XP_017267781.1, 3-ketoacyl-CoA thiolase, mitochondrial in Kryptolebias marmoratus

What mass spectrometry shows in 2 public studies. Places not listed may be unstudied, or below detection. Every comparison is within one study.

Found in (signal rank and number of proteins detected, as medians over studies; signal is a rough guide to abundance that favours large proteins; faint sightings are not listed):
* liver; rank 59 of 800 (1 study)
* forebrain; rank 110 of 1200 (1 study)
* brain; rank 170 of 810 (1 study)